Rattus norvegicus Lamc3 – Laminin subunit gamma 3

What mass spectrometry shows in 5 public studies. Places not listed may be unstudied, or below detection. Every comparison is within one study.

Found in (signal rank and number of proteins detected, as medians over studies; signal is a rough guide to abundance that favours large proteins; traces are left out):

skeletal muscle: no. 860 of 3400 (1 study)
cultured neuronal cells: no. 1500 of 6300 (1 study)
kidney: no. 2600 of 6200 (2 studies, 300 to 5000)
submandibular gland: no. 2300 of 4700 (1 study)
lung: no. 3000 of 7600 (2 studies, 240 to 5800)

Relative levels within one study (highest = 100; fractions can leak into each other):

kidney 100, lung 78, testis 37, skeletal muscle 23

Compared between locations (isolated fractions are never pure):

leg muscle vs kidney, in Rattus norvegicus: 4.1x lower (n=4)
testis vs kidney, in Rattus norvegicus: 2.7x lower (n=4)